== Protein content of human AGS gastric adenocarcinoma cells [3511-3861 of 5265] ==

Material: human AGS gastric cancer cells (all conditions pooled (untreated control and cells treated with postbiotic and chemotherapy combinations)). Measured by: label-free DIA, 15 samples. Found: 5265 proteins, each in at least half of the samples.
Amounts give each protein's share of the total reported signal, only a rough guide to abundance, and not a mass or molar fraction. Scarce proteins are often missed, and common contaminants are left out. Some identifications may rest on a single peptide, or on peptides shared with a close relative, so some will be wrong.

TMEM209 Transmembrane protein 209 [21 ppm]
BDH2 Dehydrogenase/reductase SDR family member 6 [21 ppm]
ACOT11 Acyl-coenzyme A thioesterase 11 [21 ppm]
C11orf68 UPF0696 protein C11orf68 [21 ppm]
ARHGEF1 Rho guanine nucleotide exchange factor 1 [21 ppm]
TFB2M Dimethyladenosine transferase 2, mitochondrial [21 ppm]
METTL13 eEF1A lysine and N-terminal methyltransferase [21 ppm]
COASY Bifunctional coenzyme A synthase [21 ppm]
ZFPL1 Zinc finger protein-like 1 [21 ppm]
MGAT1 Alpha-1,3-mannosyl-glycoprotein 2-beta-N-acetylglucosaminyltransferase [21 ppm]
CDKN2AIP CDKN2A-interacting protein [21 ppm]
POLR1B DNA-directed RNA polymerase I subunit RPA2 [21 ppm]
MCCC1 Methylcrotonoyl-CoA carboxylase subunit alpha, mitochondrial [21 ppm]
DCTN4 Dynactin subunit 4 [21 ppm]
AKTIP AKT-interacting protein [21 ppm]
TMEM9 Proton-transporting V-type ATPase complex assembly regulator TMEM9 [21 ppm]
PTDSS1 Phosphatidylserine synthase 1 [21 ppm]
POLR2F DNA-directed RNA polymerases I, II, and III subunit RPABC2 [21 ppm]
CRELD2 Protein disulfide isomerase CRELD2 [21 ppm]
SIGMAR1 Sigma non-opioid intracellular receptor 1 [21 ppm]
SUPV3L1 ATP-dependent RNA helicase SUPV3L1, mitochondrial [21 ppm]
PDRG1 p53 and DNA damage-regulated protein 1 [21 ppm, found in 14 of 15]
LCN2 Neutrophil gelatinase-associated lipocalin [21 ppm]
COMMD6 COMM domain-containing protein 6 [21 ppm]
NPC1 NPC intracellular cholesterol transporter 1 [21 ppm]
MT-ND5 NADH-ubiquinone oxidoreductase chain 5 [21 ppm]
C11orf54 Ester hydrolase C11orf54 [21 ppm]
SOX9 Transcription factor SOX-9 [21 ppm]
APOE Apolipoprotein E [21 ppm, found in 11 of 15]
SMIM12 Small integral membrane protein 12 [21 ppm, found in 11 of 15]
METTL1 tRNA (guanine-N(7)-)-methyltransferase [21 ppm]
THEM4 Acyl-coenzyme A thioesterase THEM4 [21 ppm]
SETD7 Histone-lysine N-methyltransferase SETD7 [21 ppm]
GIT1 ARF GTPase-activating protein GIT1 [21 ppm, found in 14 of 15]
PNMA1 Paraneoplastic antigen Ma1 [21 ppm, found in 13 of 15]
MPRIP Myosin phosphatase Rho-interacting protein [21 ppm]
GPR108 Protein GPR108 [21 ppm, found in 14 of 15]
LGALS8 Galectin-8 [21 ppm, found in 14 of 15]
KRAS GTPase KRas [21 ppm]
DDX49 Probable ATP-dependent RNA helicase DDX49 [21 ppm]
LCMT1 Leucine carboxyl methyltransferase 1 [20 ppm]
THOC6 THO complex subunit 6 [20 ppm]
LRRFIP2 Leucine-rich repeat flightless-interacting protein 2 [20 ppm]
ANKFY1 Rabankyrin-5 [20 ppm]
ATXN3 Ataxin-3 [20 ppm]
ANKZF1 tRNA endonuclease ANKZF1 [20 ppm]
MCL1 Induced myeloid leukemia cell differentiation protein Mcl-1 [20 ppm]
AMIGO1 Amphoterin-induced protein 1 [20 ppm, found in 8 of 15]
GLRX Glutaredoxin-1 [20 ppm, found in 14 of 15]
DUSP12 Dual specificity protein phosphatase 12 [20 ppm]
P3H1 Prolyl 3-hydroxylase 1 [20 ppm]
ARID3A AT-rich interactive domain-containing protein 3A [20 ppm]
PDCL Phosducin-like protein [20 ppm]
MAGOH Protein mago nashi homolog [20 ppm]
PPP1R14B Protein phosphatase 1 regulatory subunit 14B [20 ppm]
BABAM1 BRISC and BRCA1-A complex member 1 [20 ppm]
AAR2 Protein AAR2 homolog [20 ppm]
UBAP2 Ubiquitin-associated protein 2 [20 ppm]
CCDC51 Mitochondrial potassium channel [20 ppm]
THUMPD3 tRNA (guanine(6)-N(2))-methyltransferase THUMP3 [20 ppm]
GON7 EKC/KEOPS complex subunit GON7 [20 ppm]
SMC6 Structural maintenance of chromosomes protein 6 [20 ppm]
SDHC Succinate dehydrogenase cytochrome b560 subunit, mitochondrial [20 ppm]
MALSU1 Mitochondrial assembly of ribosomal large subunit protein 1 [20 ppm]
CSNK1D Casein kinase I isoform delta [20 ppm]
INTS11 Integrator complex subunit 11 [20 ppm]
MORC2 ATPase MORC2 [20 ppm]
CCDC59 Thyroid transcription factor 1-associated protein 26 [20 ppm, found in 12 of 15]
TBK1 Serine/threonine-protein kinase TBK1 [20 ppm]
RNF14 E3 ubiquitin-protein ligase RNF14 [20 ppm]
MTMR6 Phosphatidylinositol-3,5-bisphosphate 3-phosphatase MTMR6 [20 ppm]
TBCD Tubulin-specific chaperone D [20 ppm]
FAM210B Protein FAM210B, mitochondrial [20 ppm, found in 9 of 15]
CKS1B Cyclin-dependent kinases regulatory subunit 1 [20 ppm]
WDR70 WD repeat-containing protein 70 [20 ppm]
PUM1 Pumilio homolog 1 [20 ppm]
PSENEN Gamma-secretase subunit PEN-2 [20 ppm, found in 13 of 15]
ELP1 Elongator complex protein 1 [20 ppm]
MORF4L2 Mortality factor 4-like protein 2 [20 ppm]
KIN DNA/RNA-binding protein KIN17 [20 ppm]
AGPAT1 1-acyl-sn-glycerol-3-phosphate acyltransferase alpha [20 ppm]
RLIG1 RNA ligase 1 [20 ppm]
NXT1 NTF2-related export protein 1 [20 ppm]
NPM3 Nucleoplasmin-3 [20 ppm]
DHRS7B Dehydrogenase/reductase SDR family member 7B [20 ppm]
PM20D2 Xaa-Arg dipeptidase [20 ppm]
SPATS2L SPATS2-like protein [20 ppm]
MYO18A Unconventional myosin-XVIIIa [20 ppm]
SDR16C5 Epidermal retinol dehydrogenase 2 [20 ppm]
DDX60 Probable ATP-dependent RNA helicase DDX60 [20 ppm]
SYVN1 E3 ubiquitin-protein ligase synoviolin [20 ppm]
CDAN1 Codanin-1 [20 ppm, found in 11 of 15]
CDS2 Phosphatidate cytidylyltransferase 2 [20 ppm]
NFATC2IP NFATC2-interacting protein [20 ppm]
POLR2I DNA-directed RNA polymerase II subunit RPB9 [20 ppm]
FERMT1 Fermitin family homolog 1 [20 ppm]
APPL1 DCC-interacting protein 13-alpha [20 ppm]
ATXN2 Ataxin-2 [20 ppm]
ERVK-5 Endogenous retrovirus group K member 5 Gag polyprotein [20 ppm, found in 14 of 15]
COG6 Conserved oligomeric Golgi complex subunit 6 [20 ppm]
PTCD1 Pentatricopeptide repeat-containing protein 1, mitochondrial [20 ppm]
THOC7 THO complex subunit 7 [20 ppm]
TRIP6 Thyroid receptor-interacting protein 6 [20 ppm]
DTX3L E3 ubiquitin-protein ligase DTX3L [20 ppm]
RFK Riboflavin kinase [20 ppm, found in 14 of 15]
CDCP1 CUB domain-containing protein 1 [20 ppm]
ACAD8 Isobutyryl-CoA dehydrogenase, mitochondrial [20 ppm]
NR4A1 Nuclear receptor subfamily 4immunitygroup A member 1 [20 ppm, found in 14 of 15]
COA6 Cytochrome c oxidase assembly factor 6 homolog [20 ppm]
EXOC6 Exocyst complex component 6 [20 ppm]
CCDC12 Coiled-coil domain-containing protein 12 [20 ppm, found in 14 of 15]
ARL6IP4 ADP-ribosylation factor-like protein 6-interacting protein 4 [20 ppm]
MINDY3 Ubiquitin carboxyl-terminal hydrolase MINDY-3 [20 ppm]
TMEM230 Transmembrane protein 230 [20 ppm]
LYRM7 Complex III assembly factor LYRM7 [20 ppm]
SELENOF Selenoprotein F [20 ppm]
RAB6C Ras-related protein Rab-6C [20 ppm]
RBBP6 E3 ubiquitin-protein ligase RBBP6 [19 ppm]
AKT1 RAC-alpha serine/threonine-protein kinase [19 ppm]
GPATCH11 G patch domain-containing protein 11 [19 ppm, found in 14 of 15]
NUBP2 Cytosolic Fe-S cluster assembly factor NUBP2 [19 ppm]
HACL1 2-hydroxyacyl-CoA lyase 1 [19 ppm]
TCAF1 TRPM8 channel-associated factor 1 [19 ppm]
MFSD12 Major facilitator superfamily domain-containing protein 12 [19 ppm]
CDC26 Anaphase-promoting complex subunit CDC26 [19 ppm, found in 14 of 15]
TEX13C Testis-expressed protein 13C [19 ppm, found in 12 of 15]
ATXN7L3B Ataxin-7-like protein 3B [19 ppm]
IFI30 Gamma-interferon-inducible lysosomal thiol reductase [19 ppm]
MICU2 Calcium uptake protein 2, mitochondrial [19 ppm]
SLC35F6 Solute carrier family 35 member F6 [19 ppm]
ABCC4 ATP-binding cassette sub-family C member 4 [19 ppm]
EED Polycomb protein EED [19 ppm]
PGGT1B Geranylgeranyl transferase type-1 subunit beta [19 ppm]
CYP51A1 Lanosterol 14-alpha demethylase [19 ppm]
PPP1R8 Nuclear inhibitor of protein phosphatase 1 [19 ppm]
BMI1 Polycomb complex protein BMI-1 [19 ppm]
BAZ1B Tyrosine-protein kinase BAZ1B [19 ppm]
PAIP2 Polyadenylate-binding protein-interacting protein 2 [19 ppm]
IFIT3 Interferon-induced protein with tetratricopeptide repeats 3 [19 ppm]
DTD1 D-aminoacyl-tRNA deacylase 1 [19 ppm]
NDUFA11 NADH dehydrogenase [ubiquinone] 1 alpha subcomplex subunit 11 [19 ppm]
DDA1 DET1- and DDB1-associated protein 1 [19 ppm, found in 13 of 15]
LSM14B Protein LSM14 homolog B [19 ppm]
TOM1L2 TOM1-like protein 2 [19 ppm]
UNC119B Protein unc-119 homolog B [19 ppm]
MUC1 Mucin-1 [19 ppm]
BLOC1S1 Biogenesis of lysosome-related organelles complex 1 subunit 1 [19 ppm]
TRAPPC2L Trafficking protein particle complex subunit 2-like protein [19 ppm]
POLR2K DNA-directed RNA polymerases I, II, and III subunit RPABC4 [19 ppm, found in 13 of 15]
NUDT14 Uridine diphosphate glucose pyrophosphatase NUDT14 [19 ppm, found in 13 of 15]
TBC1D9B TBC1 domain family member 9B [19 ppm]
PPP4R2 Serine/threonine-protein phosphatase 4 regulatory subunit 2 [19 ppm]
BICD2 Protein bicaudal D homolog 2 [19 ppm]
AGPAT3 1-acyl-sn-glycerol-3-phosphate acyltransferase gamma [19 ppm]
PDCD2L Programmed cell death protein 2-like [19 ppm]
CCNK Cyclin-K [19 ppm, found in 14 of 15]
IRF3 Interferon regulatory factor 3 [19 ppm]
MORF4L1 Mortality factor 4-like protein 1 [19 ppm]
C5orf22 UPF0489 protein C5orf22 [19 ppm]
OTUD6B Deubiquitinase OTUD6B [19 ppm]
CEP350 Centrosome-associated protein 350 [19 ppm]
ERI3 ERI1 exoribonuclease 3 [19 ppm]
TMEM68 DGAT1/2-independent enzyme synthesizing storage lipids [19 ppm, found in 14 of 15]
TFIP11 Tuftelin-interacting protein 11 [19 ppm]
XPO4 Exportin-4 [19 ppm]
TATDN1 Deoxyribonuclease TATDN1 [19 ppm]
DIAPH3 Protein diaphanous homolog 3 [19 ppm]
YY1 Transcriptional repressor protein YY1 [19 ppm]
MARK2 Serine/threonine-protein kinase MARK2 [19 ppm]
STC1 Stanniocalcin-1 [19 ppm, found in 9 of 15]
NFKB2 Nuclear factor NF-kappa-B p100 subunit [19 ppm]
GMEB2 Glucocorticoid modulatory element-binding protein 2 [19 ppm]
DYNLT1 Dynein light chain Tctex-type 1 [19 ppm]
UBXN4 UBX domain-containing protein 4 [19 ppm]
TMEM106B Transmembrane protein 106B [19 ppm]
OVCA2 Esterase OVCA2 [19 ppm]
CHPF Chondroitin sulfate synthase 2 [19 ppm]
ANO6 Anoctamin-6 [19 ppm, found in 10 of 15]
ADGRE5 Adhesion G protein-coupled receptor E5 [19 ppm]
CCDC168 Leucine-rich repeat transmembrane protein CCDC168 [19 ppm]
PDF Peptide deformylase, mitochondrial [19 ppm]
METTL26 Methyltransferase-like 26 [19 ppm, found in 14 of 15]
SF3B5 Splicing factor 3B subunit 5 [19 ppm]
FAM241A Uncharacterized protein FAM241A [19 ppm]
FOS Protein c-Fos [19 ppm, found in 10 of 15]
DBR1 Lariat debranching enzyme [19 ppm]
UBE2R2 Ubiquitin-conjugating enzyme E2 R2 [19 ppm]
POGZ Pogo transposable element with ZNF domain [19 ppm]
RCL1 RNA 3'-terminal phosphate cyclase-like protein [19 ppm]
FOXRED1 FAD-dependent oxidoreductase domain-containing protein 1 [19 ppm]
FN1 Fibronectin [19 ppm]
ADA Adenosine deaminase [19 ppm]
MDP1 Magnesium-dependent phosphatase 1 [19 ppm]
MORC3 MORC family CW-type zinc finger protein 3 [19 ppm]
PIP4K2A Phosphatidylinositol 5-phosphate 4-kinase type-2 alpha [19 ppm]
AVL9 Late secretory pathway protein AVL9 homolog [19 ppm]
WASHC3 WASH complex subunit 3 [18 ppm]
UHRF2 E3 ubiquitin-protein ligase UHRF2 [18 ppm]
RING1 E3 ubiquitin-protein ligase RING1 [18 ppm]
HERC4 Probable E3 ubiquitin-protein ligase HERC4 [18 ppm]
MED15 Mediator of RNA polymerase II transcription subunit 15 [18 ppm]
JUN Transcription factor Jun [18 ppm]
CREG1 Protein CREG1 [18 ppm]
BOD1L1 Biorientation of chromosomes in cell division protein 1-like 1 [18 ppm]
GSTZ1 Maleylacetoacetate isomerase [18 ppm]
RAP2C Ras-related protein Rap-2c [18 ppm, found in 12 of 15]
OTULIN Ubiquitin thioesterase otulin [18 ppm]
CASK Peripheral plasma membrane protein CASK [18 ppm]
ORC4 Origin recognition complex subunit 4 [18 ppm]
SAMD4B Protein Smaug homolog 2 [18 ppm]
POLDIP3 Polymerase delta-interacting protein 3 [18 ppm]
FAM177A1 Protein FAM177A1 [18 ppm]
RBMS1 RNA-binding motif, single-stranded-interacting protein 1 [18 ppm]
ECM1 Extracellular matrix protein 1 [18 ppm, found in 14 of 15]
WDR44 WD repeat-containing protein 44 [18 ppm]
ORC5 Origin recognition complex subunit 5 [18 ppm]
PIK3R1 Phosphatidylinositol 3-kinase regulatory subunit alpha [18 ppm]
KTI12 Protein KTI12 homolog [18 ppm, found in 14 of 15]
CNOT10 CCR4-NOT transcription complex subunit 10 [18 ppm]
OAS2 2'-5'-oligoadenylate synthase 2 [18 ppm]
GSTM4 Glutathione S-transferase Mu 4 [18 ppm]
ZC3H13 Zinc finger CCCH domain-containing protein 13 [18 ppm, found in 14 of 15]
APLP2 Amyloid beta precursor like protein 2 [18 ppm, found in 14 of 15]
TRIP11 Thyroid receptor-interacting protein 11 [18 ppm]
TSHZ1 Teashirt homolog 1 [18 ppm]
FAM169A Soluble lamin-associated protein of 75 kDa [18 ppm]
ARIH1 E3 ubiquitin-protein ligase ARIH1 [18 ppm]
MAB21L4 Protein mab-21-like 4 [18 ppm, found in 14 of 15]
CGGBP1 CGG triplet repeat-binding protein 1 [18 ppm]
POLR1A DNA-directed RNA polymerase I subunit RPA1 [18 ppm]
TFCP2 Alpha-globin transcription factor CP2 [18 ppm]
MFN2 Mitofusin-2 [18 ppm]
MACROD1 ADP-ribose glycohydrolase MACROD1 [18 ppm]
MED29 Mediator of RNA polymerase II transcription subunit 29 [18 ppm]
DLGAP5 Disks large-associated protein 5 [18 ppm]
BCL7C B-cell CLL/lymphoma 7 protein family member C [18 ppm]
PDPR Pyruvate dehydrogenase phosphatase regulatory subunit, mitochondrial [18 ppm]
PIAS3 E3 SUMO-protein ligase PIAS3 [18 ppm]
DCAF13 DDB1- and CUL4-associated factor 13 [18 ppm]
AGR2/AGR3 Anterior gradient protein 2 homolog [18 ppm, found in 13 of 15]
PLA2G4E Cytosolic phospholipase A2 epsilon [18 ppm, found in 11 of 15]
NFIC Nuclear factor 1 C-type [18 ppm, found in 14 of 15]
IKBKG NF-kappa-B essential modulator [18 ppm]
MAIP1 m-AAA protease-interacting protein 1, mitochondrial [18 ppm]
WTAP Pre-mRNA-splicing regulator WTAP [18 ppm]
VRK3 Serine/threonine-protein kinase VRK3 [18 ppm]
TAB1 TGF-beta-activated kinase 1 and MAP3K7-binding protein 1 [18 ppm]
STK3 Serine/threonine-protein kinase 3 [18 ppm]
MANBA Beta-mannosidase [18 ppm]
ARHGEF18 Rho guanine nucleotide exchange factor 18 [18 ppm]
SHMT1 Serine hydroxymethyltransferase, cytosolic [18 ppm]
SLC9A1 Sodium/hydrogen exchanger 1 [18 ppm]
CDC40 Pre-mRNA-processing factor 17 [18 ppm]
DHX37 Probable ATP-dependent RNA helicase DHX37 [18 ppm]
FMR1 Fragile X messenger ribonucleoprotein 1 [18 ppm]
PANK2 Pantothenate kinase 2, mitochondrial [18 ppm]
RIOK3 Serine/threonine-protein kinase RIO3 [18 ppm]
CMTR1 Cap-specific mRNA (nucleoside-2'-O-)-methyltransferase 1 [18 ppm]
TRIM47 E3 ubiquitin-protein ligase TRIM47 [18 ppm]
HBS1L HBS1-like protein [18 ppm]
KIAA1217 Sickle tail protein homolog [18 ppm, found in 14 of 15]
BOLA3 BolA-like protein 3 [18 ppm, found in 14 of 15]
DUS3L tRNA-dihydrouridine(47) synthase [NAD(P)(+)]-like [18 ppm]
FKBP5 Peptidyl-prolyl cis-trans isomerase FKBP5 [18 ppm]
TMEM30A Cell cycle control protein 50A [18 ppm]
MTCL2 Microtubule cross-linking factor 2 [18 ppm, found in 13 of 15]
PKD1 Polycystin-1 [18 ppm, found in 8 of 15]
POLR1F DNA-directed RNA polymerase I subunit RPA43 [18 ppm]
SREK1 Splicing regulatory glutamine/lysine-rich protein 1 [18 ppm]
DDX52 Probable ATP-dependent RNA helicase DDX52 [18 ppm]
HUWE1 E3 ubiquitin-protein ligase HUWE1 [18 ppm]
POLD2 DNA polymerase delta subunit 2 [18 ppm]
PEX6 Peroxisomal ATPase PEX6 [18 ppm, found in 14 of 15]
DAG1 Dystroglycan 1 [18 ppm]
TRPM4 Transient receptor potential cation channel subfamily M member 4 [18 ppm]
IFT27 Intraflagellar transport protein 27 homolog [18 ppm]
DMD Dystrophin [18 ppm, found in 13 of 15]
BBLN Bublin coiled-coil protein [18 ppm, found in 12 of 15]
EIF4E2 Eukaryotic translation initiation factor 4E type 2 [18 ppm]
ASDURF ASNSD1 upstream open reading frame protein [18 ppm]
KIF23 Kinesin-like protein KIF23 [18 ppm]
STX8 Syntaxin-8 [18 ppm, found in 14 of 15]
DNAJC5 DnaJ homolog subfamily C member 5 [17 ppm]
MEA1 Male-enhanced antigen 1 [17 ppm]
HLA-E HLA class I histocompatibility antigen, alpha chain E [17 ppm, found in 14 of 15]
NCAPH Condensin complex subunit 2 [17 ppm]
STK26 Serine/threonine-protein kinase 26 [17 ppm]
DNAAF5 Dynein axonemal assembly factor 5 [17 ppm]
BCKDHB 2-oxoisovalerate dehydrogenase subunit beta, mitochondrial [17 ppm]
RUSF1 RUS family member 1 [17 ppm]
INPPL1 Phosphatidylinositol 3,4,5-trisphosphate 5-phosphatase 2 [17 ppm]
SKIC3 Superkiller complex protein 3 [17 ppm]
BMS1 Ribosome biogenesis protein BMS1 homolog [17 ppm]
INTS2 Integrator complex subunit 2 [17 ppm, found in 14 of 15]
UBR5 E3 ubiquitin-protein ligase UBR5 [17 ppm]
MRM3 rRNA methyltransferase 3, mitochondrial [17 ppm]
ERRFI1 ERBB receptor feedback inhibitor 1 [17 ppm]
BNIP1 Vesicle transport protein SEC20 [17 ppm]
NDE1 Nuclear distribution protein nudE homolog 1 [17 ppm, found in 13 of 15]
RANBP10 Ran-binding protein 10 [17 ppm]
SAMD9 Sterile alpha motif domain-containing protein 9 [17 ppm]
RAMAC RNA guanine-N7 methyltransferase activating subunit [17 ppm]
RABL3 Rab-like protein 3 [17 ppm]
CDC23 Cell division cycle protein 23 homolog [17 ppm]
MSTO1 Protein misato homolog 1 [17 ppm]
ATP9A Probable phospholipid-transporting ATPase IIA [17 ppm]
ELMO3 Engulfment and cell motility protein 3 [17 ppm]
SEC14L2 SEC14-like protein 2 [17 ppm, found in 13 of 15]
DRC12 Dynein regulatory complex protein 12 [17 ppm, found in 11 of 15]
UPP1 Uridine phosphorylase 1 [17 ppm]
ANAPC7 Anaphase-promoting complex subunit 7 [17 ppm]
NCK1 SH2/SH3 adapter protein NCK1 [17 ppm]
MAGED2 Melanoma-associated antigen D2 [17 ppm]
SKIC2 Superkiller complex protein 2 [17 ppm]
PPP6R3 Serine/threonine-protein phosphatase 6 regulatory subunit 3 [17 ppm]
MPC1 Mitochondrial pyruvate carrier 1 [17 ppm, found in 13 of 15]
LAS1L Ribosomal biogenesis protein LAS1L [17 ppm]
POLR2G DNA-directed RNA polymerase II subunit RPB7 [17 ppm]
MICAL3 [F-actin]-monooxygenase MICAL3 [17 ppm]
CCDC127 Coiled-coil domain-containing protein 127 [17 ppm]
WDR4 tRNA (guanine-N(7)-)-methyltransferase non-catalytic subunit WDR4 [17 ppm]
BORCS5 BLOC-1-related complex subunit 5 [17 ppm]
MYO1G Unconventional myosin-Ig [17 ppm, found in 13 of 15]
AGL Glycogen debranching enzyme [17 ppm]
LAMC2 Laminin subunit gamma-2 [17 ppm]
LANCL2 LanC-like protein 2 [17 ppm]
C12orf57 Protein C10 [17 ppm]
LACC1 Purine nucleoside phosphorylase LACC1 [17 ppm, found in 13 of 15]
NEMP1 Nuclear envelope integral membrane protein 1 [17 ppm, found in 14 of 15]
PDXP Chronophin [17 ppm, found in 12 of 15]
PPWD1 Peptidylprolyl isomerase domain and WD repeat-containing protein 1 [17 ppm]
GRIPAP1 GRIP1-associated protein 1 [17 ppm]
RNASEH2A Ribonuclease H2 subunit A [17 ppm]
PPFIBP1 Liprin-beta-1 [17 ppm]
EIF2B4 Translation initiation factor eIF2B subunit delta [17 ppm]
MTA1 Metastasis-associated protein MTA1 [17 ppm]
ILVBL 2-hydroxyacyl-CoA lyase 2 [17 ppm]
IFI27 Interferon alpha-inducible protein 27, mitochondrial [17 ppm]
CISD3 CDGSH iron-sulfur domain-containing protein 3, mitochondrial [17 ppm, found in 14 of 15]
CDK8/CDK19 Cyclin-dependent kinase 8 [17 ppm, found in 11 of 15]
GPT2 Alanine aminotransferase 2 [17 ppm, found in 14 of 15]
LYN Tyrosine-protein kinase Lyn [17 ppm]
TBL1XR1 F-box-like/WD repeat-containing protein TBL1XR1 [17 ppm]
ALAD Delta-aminolevulinic acid dehydratase [17 ppm]
NRBF2 Nuclear receptor-binding factor 2 [17 ppm]
NSMCE1 Non-structural maintenance of chromosomes element 1 homolog [17 ppm]
CAMSAP3 Calmodulin-regulated spectrin-associated protein 3 [17 ppm]
TMEM179B Transmembrane protein 179B [17 ppm]
RCE1 CAAX prenyl protease 2 [17 ppm]
GOLPH3 Golgi phosphoprotein 3 [17 ppm]
VPS39 Vam6/Vps39-like protein [17 ppm]